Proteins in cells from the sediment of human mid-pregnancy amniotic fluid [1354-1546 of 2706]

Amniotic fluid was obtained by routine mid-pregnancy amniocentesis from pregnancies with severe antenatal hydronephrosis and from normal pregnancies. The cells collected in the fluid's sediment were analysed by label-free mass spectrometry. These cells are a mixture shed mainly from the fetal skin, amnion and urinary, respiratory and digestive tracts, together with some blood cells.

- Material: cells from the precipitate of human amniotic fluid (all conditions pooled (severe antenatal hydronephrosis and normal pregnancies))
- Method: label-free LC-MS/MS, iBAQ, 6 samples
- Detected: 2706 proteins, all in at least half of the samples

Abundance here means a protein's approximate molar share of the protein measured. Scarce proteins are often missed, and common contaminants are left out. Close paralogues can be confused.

rank	symbol	protein	share (ppm)
1354	NDUFAF3	NADH dehydrogenase [ubiquinone] 1 alpha subcomplex assembly factor 3	51
1355	AGA	N(4)-(beta-N-acetylglucosaminyl)-L-asparaginase	51
1356	SLC25A22/SLC25A18	Mitochondrial glutamate carrier 1	51
1357	TCIRG1	V-type proton ATPase 116 kDa subunit a 3	51
1358	CBR1	Carbonyl reductase [NADPH] 1	51
1359	HMGB3	High mobility group protein B3	51
1360	RHOT2	Mitochondrial Rho GTPase 2	51
1361	MRPL18	Large ribosomal subunit protein uL18m	51
1362	ACTR1A	Alpha-centractin	51
1363	H1-1	Histone H1.1	51
1364	SRP72	Signal recognition particle subunit SRP72	51
1365	COL4A1	Collagen alpha-1(IV) chain	51
1366	ATP5MJ	ATP synthase F(0) complex subunit j, mitochondrial	51
1367	YBX3	Y-box-binding protein 3	50
1368	EMC1	ER membrane protein complex subunit 1	50
1369	POLDIP2	Polymerase delta-interacting protein 2	50
1370	BPNT2	Golgi-resident adenosine 3',5'-bisphosphate 3'-phosphatase	50
1371	FKBP9	Peptidyl-prolyl cis-trans isomerase FKBP9	50
1372	DAP3	Small ribosomal subunit protein mS29	50
1373	MRPS6	Small ribosomal subunit protein bS6m	50
1374	EIF3K	Eukaryotic translation initiation factor 3 subunit K	50
1375	SLC25A4	ADP/ATP translocase 1	50
1376	GBA1	Lysosomal acid glucosylceramidase	50
1377	SLC1A5	Neutral amino acid transporter B(0)	49
1378	PFDN4	Prefoldin subunit 4	49
1379	TSPAN1	Tetraspanin-1	49
1380	MRPS30	Large ribosomal subunit protein mL65	49
1381	DNAJA2	DnaJ homolog subfamily A member 2	49
1382	BCL2L1	Bcl-2-like protein 1	49
1383	MRPL1	Large ribosomal subunit protein uL1m	49
1384	ATIC	Bifunctional purine biosynthesis protein ATIC	49
1385	WDR18	WD repeat-containing protein 18	49
1386	POLR2H	DNA-directed RNA polymerases I, II, and III subunit RPABC3	48
1387	SKP1	S-phase kinase-associated protein 1	48
1388	CPOX	Oxygen-dependent coproporphyrinogen-III oxidase, mitochondrial	48
1389	NIPSNAP2	Protein NipSnap homolog 2	48
1390	CLINT1	Clathrin interactor 1	48
1391	FAHD2A/FAHD2B	Oxaloacetate tautomerase FAHD2A, mitochondrial	48
1392	MCTS1	Malignant T-cell-amplified sequence 1	48
1393	MAGT1	Dolichyl-diphosphooligosaccharide--protein glycosyltransferase subunit MAGT1	47
1394	SMU1	WD40 repeat-containing protein SMU1	47
1395	ABHD14B	Putative protein-lysine deacylase ABHD14B	47
1396	MRPS18A	Large ribosomal subunit protein mL66	47
1397	SRRT	Serrate RNA effector molecule homolog	47
1398	DNAJC3	DnaJ homolog subfamily C member 3	47
1399	MYO1B	Unconventional myosin-Ib	47
1400	DHRS7	Dehydrogenase/reductase SDR family member 7	47
1401	MRPL58	Large ribosomal subunit protein mL62	47
1402	API5	Apoptosis inhibitor 5	46
1403	DHRS1	Dehydrogenase/reductase SDR family member 1	46
1404	EIF3L	Eukaryotic translation initiation factor 3 subunit L	46
1405	GADD45GIP1	Large ribosomal subunit protein mL64	46
1406	TIMM8A	Mitochondrial import inner membrane translocase subunit Tim8 A	46
1407	JCHAIN	Immunoglobulin J chain	46
1408	RAB25	Ras-related protein Rab-25	46
1409	PDHX	Pyruvate dehydrogenase protein X component, mitochondrial	46
1410	COPG1	Coatomer subunit gamma-1	46
1411	OLA1	Obg-like ATPase 1	46
1412	AKAP12	A-kinase anchor protein 12	45
1413	CRABP2	Cellular retinoic acid-binding protein 2	45
1414	APOBEC3C	DNA dC->dU-editing enzyme APOBEC-3C	45
1415	G3BP2	Ras GTPase-activating protein-binding protein 2	45
1416	MRPL43	Large ribosomal subunit protein mL43	45
1417	APRT	Adenine phosphoribosyltransferase	45
1418	PRPS1/PRPS1L1	Ribose-phosphate pyrophosphokinase 1	45
1419	RBFOX2/RBFOX1	RNA binding protein fox-1 homolog 2	45
1420	MRPS35	Small ribosomal subunit protein mS35	45
1421	NHP2	H/ACA ribonucleoprotein complex subunit 2	45
1422	SMIM20	Small integral membrane protein 20	45
1423	LY6D	Lymphocyte antigen 6D	45
1424	NAP1L4	Nucleosome assembly protein 1-like 4	45
1425	RRS1	Ribosome biogenesis regulatory protein homolog	44
1426	DPYSL2	Dihydropyrimidinase-related protein 2	44
1427	PPP2R2A	Serine/threonine-protein phosphatase 2A 55 kDa regulatory subunit B alpha isoform	44
1428	CDH2	Cadherin-2	44
1429	EHD1	EH domain-containing protein 1	44
1430	ACOX1	Peroxisomal acyl-coenzyme A oxidase 1	44
1431	PDAP1	28 kDa heat- and acid-stable phosphoprotein	44
1432	DKC1	H/ACA ribonucleoprotein complex subunit DKC1	44
1433	FKBP11	Peptidyl-prolyl cis-trans isomerase FKBP11	44
1434	FDXR	NADPH:adrenodoxin oxidoreductase, mitochondrial	44
1435	DYNLRB1/DYNLRB2	Dynein light chain roadblock-type 1	44
1436	TIMM44	Mitochondrial import inner membrane translocase subunit TIM44	44
1437	MRPL19	Large ribosomal subunit protein bL19m	43
1438	MYO6	Unconventional myosin-VI	43
1439	TFG	Protein TFG	43
1440	LPP	Lipoma-preferred partner	43
1441	PCNA	Proliferating cell nuclear antigen	43
1442	TMEM41B	Transmembrane protein 41B	43
1443	SUGT1	Protein SGT1 homolog	43
1444	HMOX1	Heme oxygenase 1	43
1445	GALNT7	N-acetylgalactosaminyltransferase 7	43
1446	TJP2	Tight junction protein 2	43
1447	FARSB	Phenylalanine--tRNA ligase beta subunit	43
1448	PEX14	Peroxisomal membrane protein PEX14	43
1449	ACOT7	Cytosolic acyl coenzyme A thioester hydrolase	43
1450	FARSA	Phenylalanine--tRNA ligase alpha subunit	43
1451	ACSL1	Long-chain-fatty-acid--CoA ligase 1	43
1452	DDX18	ATP-dependent RNA helicase DDX18	42
1453	ESYT2	Extended synaptotagmin-2	42
1454	PTCD3	Small ribosomal subunit protein mS39	42
1455	SEC23A	Protein transport protein Sec23A	42
1456	EPPK1	Epiplakin	42
1457	BRK1	Protein BRICK1	42
1458	HKDC1	Hexokinase HKDC1	42
1459	FADS2	Acyl-CoA 6-desaturase	42
1460	AGRN	Agrin	41
1461	UBXN4	UBX domain-containing protein 4	41
1462	MT-ND5	NADH-ubiquinone oxidoreductase chain 5	41
1463	MSLN	Mesothelin	41
1464	NDUFA12	NADH dehydrogenase [ubiquinone] 1 alpha subcomplex subunit 12	41
1465	NSDHL	Sterol-4-alpha-carboxylate 3-dehydrogenase, decarboxylating	41
1466	MRPL41	Large ribosomal subunit protein mL41	41
1467	FNDC3B	Fibronectin type III domain-containing protein 3B	41
1468	EMC10	ER membrane protein complex subunit 10	41
1469	ADRM1	Proteasomal ubiquitin receptor ADRM1	41
1470	SLC25A10	Mitochondrial dicarboxylate carrier	41
1471	ACTBL2	Beta-actin-like protein 2	41
1472	CAB39	Calcium-binding protein 39	41
1473	ANP32E	Acidic leucine-rich nuclear phosphoprotein 32 family member E	41
1474	MYBBP1A	Myb-binding protein 1A	41
1475	MRPL15	Large ribosomal subunit protein uL15m	40
1476	LCP1	Plastin-2	40
1477	GNG10	Guanine nucleotide-binding protein G(I)/G(S)/G(O) subunit gamma-10	40
1478	CDK5RAP3	CDK5 regulatory subunit-associated protein 3	40
1479	UBQLN1	Ubiquilin-1	40
1480	IVD	Isovaleryl-CoA dehydrogenase, mitochondrial	40
1481	MAP1B	Microtubule-associated protein 1B	40
1482	SARS1	Serine--tRNA ligase, cytoplasmic	40
1483	SGPL1	Sphingosine-1-phosphate lyase 1	40
1484	COL6A1	Collagen alpha-1(VI) chain	40
1485	CCAR2	Cell cycle and apoptosis regulator protein 2	40
1486	PPT1	Palmitoyl-protein thioesterase 1	40
1487	BCAS2	Pre-mRNA-splicing factor SPF27	40
1488	LEMD2	LEM domain-containing protein 2	40
1489	NOP2	28S rRNA (cytosine(4447)-C(5))-methyltransferase	40
1490	PELP1	Proline-, glutamic acid- and leucine-rich protein 1	39
1491	CHCHD1	Small ribosomal subunit protein mS37	39
1492	ACIN1	Apoptotic chromatin condensation inducer in the nucleus	39
1493	SPTLC2	Serine palmitoyltransferase 2	39
1494	MRPS27	Small ribosomal subunit protein mS27	39
1495	CCN2	CCN family member 2	39
1496	S100A3	Protein S100-A3	39
1497	DNAJC8	DnaJ homolog subfamily C member 8	39
1498	CYBC1	Cytochrome b-245 chaperone 1	39
1499	MRPS16	Small ribosomal subunit protein bS16m	39
1500	JPT2	Jupiter microtubule associated homolog 2	39
1501	TNPO1	Transportin-1	39
1502	RAP2C	Ras-related protein Rap-2c	39
1503	ADAR	Double-stranded RNA-specific adenosine deaminase	39
1504	SEC63	Translocation protein SEC63 homolog	39
1505	LMF2	Lipase maturation factor 2	39
1506	CREB1	Cyclic AMP-responsive element-binding protein 1	39
1507	MRPL45	Large ribosomal subunit protein mL45	39
1508	MRPL48	Large ribosomal subunit protein mL48	39
1509	EPB41L2	Band 4.1-like protein 2	39
1510	EIF3H	Eukaryotic translation initiation factor 3 subunit H	39
1511	MRPL44	Large ribosomal subunit protein mL44	39
1512	MRPS2	Small ribosomal subunit protein uS2m	39
1513	SERPINB6	Serpin B6	39
1514	RCN2	Reticulocalbin-2	38
1515	EIF3C/EIF3CL	Eukaryotic translation initiation factor 3 subunit C	38
1516	AIF1L	Allograft inflammatory factor 1-like	38
1517	NUP205	Nuclear pore complex protein Nup205	38
1518	RPL7L1	Ribosomal protein uL30-like	38
1519	ECE1	Endothelin-converting enzyme 1	38
1520	NUP54	Nucleoporin p54	38
1521	MRPL50	Large ribosomal subunit protein mL50	38
1522	TOP1	DNA topoisomerase 1	38
1523	FXR1	RNA-binding protein FXR1	38
1524	PDCD10	Programmed cell death protein 10	38
1525	PPIL1	Peptidyl-prolyl cis-trans isomerase-like 1	38
1526	DDB1	DNA damage-binding protein 1	38
1527	LIMS1	LIM and senescent cell antigen-like-containing domain protein 1	38
1528	GOLGA2	Golgin subfamily A member 2	38
1529	IPO7	Importin-7	38
1530	GSPT1/GSPT2	Eukaryotic peptide chain release factor GTP-binding subunit ERF3A	38
1531	PFDN2	Prefoldin subunit 2	38
1532	MRC2	C-type mannose receptor 2	37
1533	SEH1L	Nucleoporin SEH1	37
1534	CYP51A1	Lanosterol 14-alpha demethylase	37
1535	DNAJC10	DnaJ homolog subfamily C member 10	37
1536	SEPTIN11	Septin-11	37
1537	FAM136A	Protein FAM136A	37
1538	CHCHD4	Mitochondrial intermembrane space import and assembly protein 40	37
1539	MT-ND4	NADH-ubiquinone oxidoreductase chain 4	37
1540	GOLIM4	Golgi integral membrane protein 4	37
1541	EIF4E	Eukaryotic translation initiation factor 4E	37
1542	UBE2K	Ubiquitin-conjugating enzyme E2 K	37
1543	ABCE1	ATP-binding cassette sub-family E member 1	37
1544	NES	Nestin	37
1545	PES1	Pescadillo homolog	37
1546	LRRFIP1	Leucine-rich repeat flightless-interacting protein 1	37